Title: Proximity partners of BirA-tagged alpha-catenin in human Hep3B liver cancer cells

Alpha-catenin (CTNNA1) is the adherens-junction protein that couples cadherin-bound beta-catenin to actin filaments. Hep3B hepatocellular carcinoma cells expressed doxycycline-inducible alpha-catenin fused to the promiscuous biotin ligase BirA and were given biotin. Biotin-tagged proteins were pulled down with streptavidin and compared with pull-downs from cells expressing BirA alone.

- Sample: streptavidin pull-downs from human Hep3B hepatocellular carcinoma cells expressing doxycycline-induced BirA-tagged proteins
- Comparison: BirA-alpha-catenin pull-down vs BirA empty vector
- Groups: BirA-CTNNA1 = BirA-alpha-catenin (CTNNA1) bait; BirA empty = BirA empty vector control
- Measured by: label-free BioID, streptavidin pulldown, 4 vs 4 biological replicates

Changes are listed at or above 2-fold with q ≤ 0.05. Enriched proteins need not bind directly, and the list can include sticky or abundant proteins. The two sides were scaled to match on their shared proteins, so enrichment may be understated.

Of 357 proteins compared, 28 were enriched.

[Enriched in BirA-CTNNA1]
Symbol,Protein name,Factor,Same direction in
AFDN,Afadin,44x,4/4
NMT1,Glycylpeptide N-tetradecanoyltransferase 1,5.6x,4/4

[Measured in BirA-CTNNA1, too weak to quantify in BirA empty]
Gene name,Description,Replicates detected
CTNNA1,Catenin alpha-1,4/4
KIAA1217,Sickle tail protein homolog,4/4
APC,Adenomatous polyposis coli protein,4/4
PLEKHA7,Pleckstrin homology domain-containing family A member 7,4/4
PLEKHA5,Pleckstrin homology domain-containing family A member 5,4/4
CTNND1,Catenin delta-1,4/4
CTNNB1,Catenin beta-1,4/4
PLEKHA6,Pleckstrin homology domain-containing family A member 6,4/4
ERBIN,Erbin,4/4
CTNND2,Catenin delta-2,4/4
SCRIB,Protein scribble homolog,4/4
SRCIN1,SRC kinase signaling inhibitor 1,4/4
NAP1L4,Nucleosome assembly protein 1-like 4,4/4
ARHGAP21,Rho GTPase-activating protein 21,4/4
SHROOM3,Protein Shroom3,4/4
FAM110B,Protein FAM110B,4/4
CCDC85C,Coiled-coil domain-containing protein 85C,4/4
SORBS2,Sorbin and SH3 domain-containing protein 2,4/4
PKP4,Plakophilin-4,4/4
STAU1,Double-stranded RNA-binding protein Staufen homolog 1,4/4
PDAP1,28 kDa heat- and acid-stable phosphoprotein,4/4
SFN,14-3-3 protein sigma,4/4
CCDC50,Coiled-coil domain-containing protein 50,4/4
ZC3H15,Zinc finger CCCH domain-containing protein 15,4/4
MAGI1,"Membrane-associated guanylate kinase, WW and PDZ domain-containing protein 1",4/4
PARD3B,Partitioning defective 3 homolog B,4/4

Afadin is strongly enriched, and beta-catenin, catenin delta-1 and delta-2, plakophilin-4 and the junctional PLEKHA5, PLEKHA6 and PLEKHA7 proteins were detected only with the alpha-catenin bait. These all sit in or near the cadherin–catenin complex at cell–cell contacts. Proximity labelling captures close neighbours as well as direct binders.